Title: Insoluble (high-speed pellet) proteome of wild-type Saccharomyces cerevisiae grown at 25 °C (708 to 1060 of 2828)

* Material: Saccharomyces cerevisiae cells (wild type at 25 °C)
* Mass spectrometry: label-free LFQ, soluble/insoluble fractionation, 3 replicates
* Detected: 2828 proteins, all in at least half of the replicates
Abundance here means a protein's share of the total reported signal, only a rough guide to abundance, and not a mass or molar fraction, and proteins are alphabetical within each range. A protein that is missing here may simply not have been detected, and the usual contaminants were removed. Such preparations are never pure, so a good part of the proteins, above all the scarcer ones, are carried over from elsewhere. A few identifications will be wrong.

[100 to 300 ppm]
Gene	Usual location
ABP1	cytoplasm and cytoskeleton
ACO2	mitochondrion
ADK1	cytoplasm and cytosol
ALB1	cytoplasm and nucleus
ALG2	endoplasmic reticulum
ARO2	
ARO7	cytoplasm
ATP14	mitochondrion
BCY1	cytoplasm and nucleus
CIT1	mitochondrion
CPA2	cytoplasm
CPS1	vacuole
CRP1	
DIS3	cytoplasm and mitochondrion
DYS1	
EMC1	endoplasmic reticulum
EMC5	endoplasmic reticulum
ENA5/ENA2/ENA1	cell membrane
FSF1	mitochondrion
FUM1	mitochondrion and cytoplasm
GCN20	
GET2	endoplasmic reticulum and Golgi
GLO3	Golgi
GLR1	cytoplasm and nucleus
GRX2	cytoplasm and mitochondrion
GUK1	
HIS1	cytoplasm
HRP1	cytoplasm and nucleus
HSP10	mitochondrion
IPI3	nucleus
KAP95	cytoplasm and nucleus
MAK11	nucleus and nucleolus
MAK16	nucleus
MAK5	nucleus and nucleolus
MCY1	mitochondrion
MRD1	nucleus
MYO2	bud neck and bud tip
NHP6A	nucleus and chromosome
NIP7	cytoplasm and nucleus
NMA111	nucleus
NOC3	nucleus and nucleolus
NOP16	nucleus and nucleolus
NUM1	bud tip
NUP133	nucleus and nuclear pore complex
NUP2	nucleus and nuclear pore complex
OPY1	cell membrane and cytoplasm
PAM1	
PBP4	cytoplasm and nucleus
PHM7	cell membrane
PHO91	vacuole
PMI40	cytoplasm
PRE10	cytoplasm and nucleus
PRO2	
PSG1	Golgi and cytoplasmic vesicle
PTA1	nucleus
PYP1	cytoplasm and nucleus
RCF2	mitochondrion
RFA1	nucleus
RIX1	nucleus
ROK1	nucleus and nucleolus
RPA34	nucleus and nucleolus
RPA43	nucleus and nucleolus
RPC10	nucleus and nucleolus
RPC19	nucleus and nucleolus
RPF2	nucleus and nucleolus
RPN11	
RPN6	
RRP1	nucleus and nucleolus
SDH2	mitochondrion
SEC18	cytoplasm
SEC7	cytoplasm and Golgi
SFB3	cytoplasm and Golgi
SGT2	cytoplasm
SLA1	nucleus and cell membrane
SPC3	endoplasmic reticulum
SRP72	cytoplasm and endoplasmic reticulum
TIM11	mitochondrion
TIM50	mitochondrion
TMA46	cytoplasm
TOS7	vacuole and cell membrane
TRX2	cytoplasm and Golgi
TUP1	nucleus
URB1	nucleus and nucleolus
UTP21	nucleus and nucleolus
UTP6	nucleus and nucleolus
VIP1	cytoplasm and cytoskeleton
VMA10	vacuole
VTI1	prevacuolar compartment membrane and Golgi
YIP3	Golgi and peroxisome
YLH47	mitochondrion
YLR413W	cell membrane
YMR315W	
YNL134C	
YPR063C	endoplasmic reticulum
YTA12	mitochondrion
ZPR1	cytoplasm and nucleus

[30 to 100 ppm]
Gene	Usual location
AAH1	cytoplasm and nucleus
ADE12	cytoplasm
ADE13	
ADH6	cytoplasm and nucleus
AFG2	cytoplasm
AIM45	mitochondrion
AIP1	cytoplasm and cytoskeleton
AKR1	early endosome membrane and Golgi
ALD4	mitochondrion
ALD5	mitochondrion
ANP1	endoplasmic reticulum and Golgi
ANR2	lipid droplet
APL6	Golgi and cytoplasmic vesicle
ARC19	cytoplasm and cytoskeleton
ARC35	cytoplasm and cytoskeleton
ARC40	cytoplasm and cytoskeleton
ARE2	endoplasmic reticulum
ARG8	mitochondrion
ARO10	cytoplasm
ARO9	cytoplasm
ARP9	nucleus
ASI2	nucleus
ASP1	cytoplasm
ATG27	cytoplasmic vesicle membrane and Golgi
ATG42	vacuole
AYR1	lipid droplet and mitochondrion
BMH2	cytoplasm and nucleus
BRE5	
BUD21	nucleus and nucleolus
CAF120	cytoplasm and nucleus
CAP1	cytoplasm and cytoskeleton
CBP3	mitochondrion
CCP1	mitochondrion
CCW14	secreted and cell wall
CDC14	nucleus and nucleolus
CDC28	
CHA1	mitochondrion
CHO2	endoplasmic reticulum
CHS1	cell membrane
CKA2	
COX1	mitochondrion
COX9	mitochondrion
COY1	Golgi
CPA1	cytoplasm
CRN1	
CSE1	cytoplasm and nucleus
CSR1	cytoplasm and microsome
CTR9	nucleus and nucleoplasm
CWP1	secreted and cell wall
DBP6	nucleus and nucleolus
DIM1	cytoplasm and nucleus
DNF1	cell membrane and endosome membrane
DNF2	cell membrane
DRE2	cytoplasm and mitochondrion
EAP1	cytoplasm
ECM1	nucleus and nucleolus
ECM16	nucleus and nucleolus
EDC3	cytoplasm and p-body
EDE1	cytoplasm
ELO2	endoplasmic reticulum
EMC2	endoplasmic reticulum
EMC4	endoplasmic reticulum
EMW1	cytoplasm and nucleus
ENP2	nucleus and nucleolus
ERG12	cytoplasm and cytosol
ERV29	endoplasmic reticulum
ERV46	endoplasmic reticulum and Golgi
ESF1	nucleus and nucleolus
FPR4	nucleus
FRA1	cytoplasm
FRD1	cytoplasm
FZO1	mitochondrion
GBP2	cytoplasm and nucleus
GCD6	cytoplasm and cytosol
GCD7	cytoplasm and cytosol
GET1	endoplasmic reticulum and Golgi
GGA2	Golgi
GLK1	
GPA2	cell membrane
GPH1	cytoplasm and cytosol
GPI16	endoplasmic reticulum
HGH1	
HMT1	nucleus
HOC1	Golgi
HRI1	cytoplasm and nucleus
HXT2	membrane
HXT4	cell membrane
IDI1	cytoplasm
IKI3	cytoplasm and nucleus
IMD2	cytoplasm
IMP4	nucleus and nucleolus
ISW1	nucleus
ISW2	nucleus
KGD2	mitochondrion
KRR1	nucleus and nucleolus
KTR3	membrane
LEM3	cell membrane
LHP1	nucleus
LSC1	mitochondrion
LSC2	mitochondrion
LSM12	cytoplasm and nucleus
LYS1	peroxisome
LYS2	
LYS4	mitochondrion
MAM33	mitochondrion
MBP1	nucleus
MCM5	nucleus
MDJ1	mitochondrion
MDY2	cytoplasm and cytosol
MGM101	mitochondrion
MIA40	mitochondrion
MIC19	mitochondrion
MIC26	mitochondrion
MNN9	endoplasmic reticulum and Golgi
MRPL13	mitochondrion
MRPL40	mitochondrion
MTC1	cytoplasm and cytoplasmic vesicle
MYO5	cytoplasm and cytoskeleton
NET1	nucleus and nucleolus
NHP6B	nucleus and chromosome
NOP53	nucleus and nucleolus
NOP6	nucleus and nucleolus
NOT3	cytoplasm and nucleus
NPA3	cytoplasm
NPT1	cytoplasm and nucleus
NSA1	nucleus and nucleolus
NTF2	cytoplasm
NUP145	nucleus and nuclear pore complex
NUP159	nucleus and nuclear pore complex
NUP188	nucleus and nuclear pore complex
NUP192	nucleus and nuclear pore complex
NUP57	nucleus and nuclear pore complex
NUP60	nucleus and nuclear pore complex
OCH1	endoplasmic reticulum and Golgi
OST3	endoplasmic reticulum
PAA1	cytoplasm
PAM16	mitochondrion
PAM17	mitochondrion
PAN1	cell membrane and endosome membrane
PAP1	nucleus
PAT1	cytoplasm and nucleus
PCM1	cytoplasm and nucleus
PCS60	peroxisome
PDR15	membrane
PDR16	lipid droplet and microsome membrane
PFY1	cytoplasm and cytoskeleton
PHO86	membrane
PIS1	microsome membrane and endoplasmic reticulum
PNC1	cytoplasm and nucleus
PRB1	vacuole
PRE6	cytoplasm and nucleus
PRE8	cytoplasm and nucleus
PRE9	cytoplasm and nucleus
PTC2	nucleus and cytoplasm
PTR2	membrane
PUP1	cytoplasm and nucleus
PUP3	cytoplasm and nucleus
PUS7	nucleus and cytoplasm
PUT2	mitochondrion
RBG2	cytoplasm
RCL1	nucleus and nucleolus
RET1	nucleus
RET2	cytoplasm and Golgi
RFC2	nucleus
RFC3	nucleus
RHO5	membrane and mitochondrion
RIM1	mitochondrion
RNA14	nucleus and cytoplasm
RPA12	nucleus and nucleolus
RPF1	nucleus and nucleolus
RPN10	
RPN13	cytoplasm and nucleus
RPN5	
RPS29B	cytoplasm
RPT4	
RQC2	cytoplasm
RRP3	nucleus
RRP6	nucleus and nucleolus
RRS1	nucleus
RSA4	nucleus and nucleolus
RVS167	cytoplasm and cytoskeleton
SCW4	secreted and cell wall
SDA1	nucleus and nucleolus
SDH3	mitochondrion
SEC11	endoplasmic reticulum
SEC16	endoplasmic reticulum
SEC22	membrane and endoplasmic reticulum
SEC28	cytoplasm and Golgi
SEC66	endoplasmic reticulum
SER1	
SER33	
SFA1	cytoplasm and mitochondrion
SFH5	cytoplasm and endoplasmic reticulum
SKI3	cytoplasm and nucleus
SLA2	cell membrane and cytoplasm
SNF1	cytoplasm and nucleus
SOD2	mitochondrion
SOL3	cytoplasm and nucleus
SPC110	nucleus and cytoplasm
SPN1	nucleus
SRP101	endoplasmic reticulum
SRP54	cytoplasm and endoplasmic reticulum
SSF1	nucleus and nucleolus
SSM4	endoplasmic reticulum and nucleus
SSP120	
STH1	nucleus
STV1	endosome membrane and Golgi
SWI3	nucleus
SWP1	endoplasmic reticulum
SXM1	cytoplasm and nucleus
TAF1	nucleus
TAF5	nucleus
TCD1	mitochondrion
TED1	endoplasmic reticulum
THO1	
TIF4632	cytoplasm
TIM54	mitochondrion
TKL2	
TMA108	cytoplasm
TMA64	
TOH1	cell membrane
TOM71	mitochondrion
TPD3	
TPS3	cytoplasm
TRA1	nucleus
TRP2	
TRP3	
TRX1	nucleus and cytoplasm
TSC10	endoplasmic reticulum
TUF1	mitochondrion
TYW1	endoplasmic reticulum
UBC6	endoplasmic reticulum
UBP1	
UBP3	
URB2	nucleus and nucleolus
UTP18	nucleus and nucleolus
UTP25	nucleus and nucleolus
UTP5	nucleus and nucleolus
VAN1	endoplasmic reticulum and Golgi
VBA4	vacuole
VMA8	vacuole
WHI2	
YGL082W	cytoplasm and nucleus
YGP1	secreted
YGR130C	
YGR237C	
YGR266W	
YIF1	endoplasmic reticulum and Golgi
YKE2	nucleus
YLR287C	cytoplasm
YME2	mitochondrion
YML6	mitochondrion
YNK1	cytoplasm and mitochondrion
YPR010C-A	cytoplasm and membrane
YPR1	cytoplasm
YVH1	
ZRC1	vacuole